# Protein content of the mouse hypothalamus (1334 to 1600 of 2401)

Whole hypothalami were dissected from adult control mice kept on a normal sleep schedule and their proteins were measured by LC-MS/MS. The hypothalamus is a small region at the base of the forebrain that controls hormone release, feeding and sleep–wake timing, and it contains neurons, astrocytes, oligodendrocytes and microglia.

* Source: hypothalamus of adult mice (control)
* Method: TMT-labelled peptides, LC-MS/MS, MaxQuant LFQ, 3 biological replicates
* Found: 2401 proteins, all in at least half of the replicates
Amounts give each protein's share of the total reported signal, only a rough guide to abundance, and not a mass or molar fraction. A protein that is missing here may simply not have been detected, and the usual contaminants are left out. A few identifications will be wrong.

symbol	description	share (ppm)
Map2k4	Dual specificity mitogen-activated protein kinase kinase 4	93
Prpsap2	Phosphoribosyl pyrophosphate synthase-associated protein 2	93
Dclk2	Serine/threonine-protein kinase DCLK2	93
Pspc1	Paraspeckle component 1	93
Hmox2	Heme oxygenase 2	93
Dusp3	Dual specificity protein phosphatase 3	92
Zfyve1	Zinc finger FYVE domain-containing protein 1	92
Mboat7	Membrane-bound acylglycerophosphatidylinositol O-acyltransferase MBOAT7	92
Psmd5	26S proteasome non-ATPase regulatory subunit 5	92
Dync1i2	Cytoplasmic dynein 1 intermediate chain 2	92
Scn2a	Sodium channel protein type 2 subunit alpha	92
Gstz1	Maleylacetoacetate isomerase	92
Prmt1	Protein arginine N-methyltransferase 1	92
Lynx1	Ly-6/neurotoxin-like protein 1	91
Gprin1	G protein-regulated inducer of neurite outgrowth 1	91
Ugp2	UTP--glucose-1-phosphate uridylyltransferase	91
Prkar1a	cAMP-dependent protein kinase type I-alpha regulatory subunit	90
Eif4e	Eukaryotic translation initiation factor 4E	90
Nlgn3	Neuroligin-3	90
Klc1	Kinesin light chain 1	90
Bbs10	BBSome complex assembly protein BBS10	90
Arf6	ADP-ribosylation factor 6	90
Prpf19	Pre-mRNA-processing factor 19	90
Carhsp1	Calcium-regulated heat stable protein 1	90
Cryz	Quinone oxidoreductase	90
Aldh4a1	Delta-1-pyrroline-5-carboxylate dehydrogenase, mitochondrial	90
Gstm7/Gstm2	Glutathione S-transferase Mu 7	89
Pcyt2	Ethanolamine-phosphate cytidylyltransferase	89
Cisd3	CDGSH iron-sulfur domain-containing protein 3, mitochondrial	89
Cul3	Cullin-3	89
Iars2	Isoleucine--tRNA ligase, mitochondrial	89
Dlg3	Disks large homolog 3	89
Pde1a	Dual specificity calcium/calmodulin-dependent 3',5'-cyclic nucleotide phosphodiesterase 1A	89
Bphl	Serine hydrolase BPHL	88
Sparc	SPARC	88
Por	NADPH--cytochrome P450 reductase	88
Rogdi	Protein rogdi homolog	88
Hcn2	Potassium/sodium hyperpolarization-activated cyclic nucleotide-gated channel 2	88
Cbx3	Chromobox protein homolog 3	88
Fhl1	Four and a half LIM domains protein 1	88
Pin1	Peptidyl-prolyl cis-trans isomerase NIMA-interacting 1	88
Lrpprc	Leucine-rich PPR motif-containing protein, mitochondrial	88
Ppib	Peptidyl-prolyl cis-trans isomerase B	88
Sae1	SUMO-activating enzyme subunit 1	88
Ppfia3	Liprin-alpha-3	88
Wasf3	Actin-binding protein WASF3	88
Mtarc2	Mitochondrial amidoxime reducing component 2	88
Tpm4	Tropomyosin alpha-4 chain	87
Pnp	Purine nucleoside phosphorylase	87
Plxna1	Plexin-A1	87
Gabarapl2	Gamma-aminobutyric acid receptor-associated protein-like 2	87
Sec23a	Protein transport protein Sec23A	87
Rptor	Regulatory-associated protein of mTOR	87
Exoc5	Exocyst complex component 5	87
Ccdc136	Coiled-coil domain-containing protein 136	87
Sgta	Small glutamine-rich tetratricopeptide repeat-containing protein alpha	87
Blvrb	Flavin reductase (NADPH)	86
Nova1	RNA-binding protein Nova-1	86
Ube2o	(E3-independent) E2 ubiquitin-conjugating enzyme UBE2O	86
Glrx	Glutaredoxin-1	86
Macroh2a2	Core histone macro-H2A.2	86
Lars1	Leucine--tRNA ligase, cytoplasmic	86
Acadsb	Short/branched chain specific acyl-CoA dehydrogenase, mitochondrial	85
Cyb5a	Cytochrome b5	85
Them4	Acyl-coenzyme A thioesterase THEM4	85
App	Amyloid-beta precursor protein	85
Ppif	Peptidyl-prolyl cis-trans isomerase F, mitochondrial	85
Eif3d	Eukaryotic translation initiation factor 3 subunit D	85
Sdhd	Succinate dehydrogenase [ubiquinone] cytochrome b small subunit, mitochondrial	85
Arrb1	Beta-arrestin-1	85
Xpo1	Exportin-1	85
Ap1m1	AP-1 complex subunit mu-1	85
Plxna4	Plexin-A4	84
Rps21	Small ribosomal subunit protein eS21	84
Pdcd5	Programmed cell death protein 5	84
Fn3k	Fructosamine-3-kinase	84
Srr	Serine racemase	84
Ddb1	DNA damage-binding protein 1	84
Eif4a1	Eukaryotic initiation factor 4A-I	84
Slc4a10	Sodium-driven chloride bicarbonate exchanger	84
Cspg5	Chondroitin sulfate proteoglycan 5	84
Psmd3	26S proteasome non-ATPase regulatory subunit 3	84
Slc7a5	Large neutral amino acids transporter small subunit 1	84
Spcs2	Signal peptidase complex subunit 2	84
Sptb	Spectrin beta chain, erythrocytic	83
Scn1b	Sodium channel regulatory subunit beta-1	83
Uba5	Ubiquitin-like modifier-activating enzyme 5	83
Rpl9	Large ribosomal subunit protein uL6	83
Sema4a	Semaphorin-4A	83
Dctn3	Dynactin subunit 3	83
Farp1	FERM, ARHGEF and pleckstrin domain-containing protein 1	83
Homer1	Homer protein homolog 1	83
Rasgrf2	Ras-specific guanine nucleotide-releasing factor 2	83
Anxa7	Annexin A7	83
Sacm1l	Phosphatidylinositol-3-phosphatase SAC1	82
Slc44a1	Choline transporter-like protein 1	82
Crk	Adapter molecule crk	82
Eif4b	Eukaryotic translation initiation factor 4B	82
Gabbr2	Gamma-aminobutyric acid type B receptor subunit 2	82
Psmd9	26S proteasome non-ATPase regulatory subunit 9	82
Akap7	A-kinase anchor protein 7 isoform alpha	82
Slc2a13	Proton myo-inositol cotransporter	82
Bola2	BolA-like protein 2	82
Pdcd10	Programmed cell death protein 10	82
Hgs	Hepatocyte growth factor-regulated tyrosine kinase substrate	82
Thop1	Thimet oligopeptidase	82
Slc6a17	Sodium-dependent neutral amino acid transporter SLC6A17	81
Rab8b	Ras-related protein Rab-8B	81
Ak4	Adenylate kinase 4, mitochondrial	81
Psmc4	26S proteasome regulatory subunit 6B	81
Plpbp	Pyridoxal phosphate homeostasis protein	81
Txnrd1	Thioredoxin reductase 1, cytoplasmic	81
Ntrk2	BDNF/NT-3 growth factors receptor	81
Eps15l1	Epidermal growth factor receptor substrate 15-like 1	80
Hdgf	Hepatoma-derived growth factor	80
Tom1	Target of Myb1 membrane trafficking protein	80
Sub1	Activated RNA polymerase II transcriptional coactivator p15	80
Nae1	NEDD8-activating enzyme E1 regulatory subunit	80
Srsf7	Serine/arginine-rich splicing factor 7	80
Vcl	Vinculin	80
Actr3b	Actin-related protein 3B	80
Ubxn6	UBX domain-containing protein 6	80
Agpat1	1-acyl-sn-glycerol-3-phosphate acyltransferase alpha	80
Tomm5	Mitochondrial import receptor subunit TOM5 homolog	80
Rgs7	Regulator of G-protein signaling 7	79
Akt1	RAC-alpha serine/threonine-protein kinase	79
Myef2	Myelin expression factor 2	79
Rab8a	Ras-related protein Rab-8A	79
Alyref	THO complex subunit 4	79
Gc	Vitamin D-binding protein	79
Tmx3	Protein disulfide-isomerase TMX3	79
Cntfr	Ciliary neurotrophic factor receptor subunit alpha	79
Emd	Emerin	79
Tsnax	Translin-associated protein X	79
Copb2	Coatomer subunit beta'	78
Snx27	Sorting nexin-27	78
Vars1	Valine--tRNA ligase	78
Ogt	UDP-N-acetylglucosamine--peptide N-acetylglucosaminyltransferase 110 kDa subunit	78
Nucks1	Nuclear ubiquitous casein and cyclin-dependent kinase substrate 1	78
Txndc5	Thioredoxin domain-containing protein 5	78
Ciapin1	Anamorsin	78
Syn3	Synapsin-3	78
Tpd52	Tumor protein D52	78
Dpp3	Dipeptidyl peptidase 3	78
Gspt1	Eukaryotic peptide chain release factor GTP-binding subunit ERF3A	78
Ap3m2	AP-3 complex subunit mu-2	78
Nucb1	Nucleobindin-1	78
Pfdn2	Prefoldin subunit 2	78
Psmd6	26S proteasome non-ATPase regulatory subunit 6	77
Tmx2	Thioredoxin-related transmembrane protein 2	77
Epdr1	Mammalian ependymin-related protein 1	77
Gnpda1	Glucosamine-6-phosphate deaminase 1	77
Tln1	Talin-1	77
Acadvl	Very long-chain specific acyl-CoA dehydrogenase, mitochondrial	77
Snu13	NHP2-like protein 1	77
Gsn	Gelsolin	76
Ggt7	Glutathione hydrolase 7	76
Lgalsl	Galectin-related protein	76
Psme1	Proteasome activator complex subunit 1	76
Timm50	Mitochondrial import inner membrane translocase subunit TIM50	76
Ehd1	EH domain-containing protein 1	76
Mars1	Methionine--tRNA ligase, cytoplasmic	76
Ociad1	OCIA domain-containing protein 1	76
Gart	Trifunctional purine biosynthetic protein adenosine-3	76
Twf2	Twinfilin-2	76
H1-5	Histone H1.5	76
Mthfd1	C-1-tetrahydrofolate synthase, cytoplasmic	75
Slc6a7	Sodium-dependent proline transporter	75
Txn2	Thioredoxin, mitochondrial	75
Acaa1a/Acaa1b	3-ketoacyl-CoA thiolase A, peroxisomal	75
Uso1	General vesicular transport factor p115	75
Camsap3	Calmodulin-regulated spectrin-associated protein 3	75
Lypla1	Acyl-protein thioesterase 1	75
Ddost	Dolichyl-diphosphooligosaccharide--protein glycosyltransferase 48 kDa subunit	75
Mtx1	Metaxin-1	75
Tbc1d10b	TBC1 domain family member 10B	75
Hadh	Hydroxyacyl-coenzyme A dehydrogenase, mitochondrial	75
Stxbp5	Syntaxin-binding protein 5	75
Tbcb	Tubulin-folding cofactor B	74
Ppp1cc	Serine/threonine-protein phosphatase PP1-gamma catalytic subunit	74
Mcu	Calcium uniporter protein, mitochondrial	74
Copg1	Coatomer subunit gamma-1	74
Farsa	Phenylalanine--tRNA ligase alpha subunit	74
Kif1a	Kinesin-like protein KIF1A	74
Pkia	cAMP-dependent protein kinase inhibitor alpha	74
Decr1	2,4-dienoyl-CoA reductase [(3E)-enoyl-CoA-producing], mitochondrial	74
Gatd1	Glutamine amidotransferase-like class 1 domain-containing protein 1	74
Mtor	Serine/threonine-protein kinase mTOR	74
Nfu1	NFU1 iron-sulfur cluster scaffold homolog, mitochondrial	73
Wdr47	WD repeat-containing protein 47	73
Atad1	Outer mitochondrial transmembrane helix translocase	73
Hsdl1	Inactive hydroxysteroid dehydrogenase-like protein 1	73
Stk24	Serine/threonine-protein kinase 24	73
Pa2g4	Proliferation-associated protein 2G4	73
Uba3	NEDD8-activating enzyme E1 catalytic subunit	73
Ddx6	Probable ATP-dependent RNA helicase DDX6	73
C2cd2l	Phospholipid transfer protein C2CD2L	73
Tecpr1	Tectonin beta-propeller repeat-containing protein 1	73
Pgam2	Phosphoglycerate mutase 2	73
Sec13	Protein SEC13 homolog	73
Carmil2	Capping protein, Arp2/3 and myosin-I linker protein 2	73
Nrxn1	Neurexin-1	73
Gdpd1	Lysophospholipase D GDPD1	73
Rab3gap1	Rab3 GTPase-activating protein catalytic subunit	73
Atg7	Ubiquitin-like modifier-activating enzyme ATG7	72
Stk39	STE20/SPS1-related proline-alanine-rich protein kinase	72
Echdc1	Ethylmalonyl-CoA decarboxylase	72
Grb2	Growth factor receptor-bound protein 2	72
Fgf1	Fibroblast growth factor 1	72
Apeh	Acylamino-acid-releasing enzyme	72
Fkbp8	Peptidyl-prolyl cis-trans isomerase FKBP8	72
Chgb	Secretogranin-1	72
Fahd1	Oxaloacetate tautomerase FAHD1, mitochondrial	72
Mlec	Malectin	72
Rnpep	Aminopeptidase B	72
Tsfm	Elongation factor Ts, mitochondrial	72
Galk1	Galactokinase	71
Aimp1	Aminoacyl tRNA synthase complex-interacting multifunctional protein 1	71
Gsk3a	Glycogen synthase kinase-3 alpha	71
Bag6	Large proline-rich protein BAG6	71
Rmdn3	Regulator of microtubule dynamics protein 3	71
Eml2	Echinoderm microtubule-associated protein-like 2	71
Kbtbd11	Kelch repeat and BTB domain-containing protein 11	71
Tbc1d24	TBC1 domain family member 24	71
Gpx1	Glutathione peroxidase 1	71
Madd	MAP kinase-activating death domain protein	71
Nadk2	NAD kinase 2, mitochondrial	70
Kpna3	Importin subunit alpha-4	70
Gria2	Glutamate receptor 2	70
Nif3l1	NIF3-like protein 1	70
Git1	ARF GTPase-activating protein GIT1	70
Dctn4	Dynactin subunit 4	70
Asns	Asparagine synthetase [glutamine-hydrolyzing]	70
Aifm1	Apoptosis-inducing factor 1, mitochondrial	70
Ethe1	Persulfide dioxygenase ETHE1, mitochondrial	70
Arfip2	Arfaptin-2	70
Epm2aip1	EPM2A-interacting protein 1	70
Wdr77	Methylosome protein WDR77	70
Tmpo	Lamina-associated polypeptide 2, isoforms beta/delta/epsilon/gamma	70
Srm	Spermidine synthase	70
Src	Proto-oncogene tyrosine-protein kinase Src	70
Relch	RAB11-binding protein RELCH	69
Map7d2	MAP7 domain-containing protein 2	69
Aspa	Aspartoacylase	69
Plcl2	Inactive phospholipase C-like protein 2	69
Actr10	Actin-related protein 10	69
Mug1	Murinoglobulin-1	69
Gucy1b1	Guanylate cyclase soluble subunit beta-1	68
Dazap1	DAZ-associated protein 1	68
Comt	Catechol O-methyltransferase	68
Mink1	Misshapen-like kinase 1	68
Asl	Argininosuccinate lyase	68
Cat	Catalase	68
Fbl	rRNA 2'-O-methyltransferase fibrillarin	68
Dgkb	Diacylglycerol kinase beta	68
Rars1	Arginine--tRNA ligase, cytoplasmic	68
Ccny	Cyclin-Y	68
Eprs1	Bifunctional glutamate/proline--tRNA ligase	68
Mlc1	Membrane protein MLC1	68
Gnl1	Guanine nucleotide-binding protein-like 1	68
Eif4a3	Eukaryotic initiation factor 4A-III	68
Caprin1	Caprin-1	68
Tpd52l2	Tumor protein D54	68
Cask	Peripheral plasma membrane protein CASK	67
Ssr4	Translocon-associated protein subunit delta	67
Rock2	Rho-associated protein kinase 2	67
Ank3	Ankyrin-3	67